Pseudomonas aeruginosa PA2573 (Probable chemotaxis transducer)

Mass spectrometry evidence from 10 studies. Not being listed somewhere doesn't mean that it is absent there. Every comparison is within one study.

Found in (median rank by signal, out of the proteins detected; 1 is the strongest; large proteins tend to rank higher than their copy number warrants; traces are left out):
• cultured cells (Pseudomonas aeruginosa with Pseudomonas phage phiKZ) [no. 500 of 3300 (1 study)]
• cultured cells [no. 1100 of 3100 (8 studies, middle half 510 to 1400)]
• cultured cells (Pseudomonas aeruginosa with Pseudomonas phage WCHPA-P1) [no. 1700 of 3400 (1 study)]

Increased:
• hydrogen peroxide (2 h) vs untreated 2 h control — Pseudomonas aeruginosa clinical isolate LESB58 grown in cation-adjusted Mueller-Hinton broth — 3.8-fold (n=4)
• carbenicillin (4 h) vs untreated 4 h control — Pseudomonas aeruginosa clinical isolate LESB58 grown in cation-adjusted Mueller-Hinton broth — 3.3-fold (n=4)

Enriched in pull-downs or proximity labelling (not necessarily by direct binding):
• heme probe IW39 vs DMSO, cells grown in minimal medium — probe-labelled, biotin-enriched proteins from Pseudomonas aeruginosa PAO1 cells — 2.7-fold (n=4)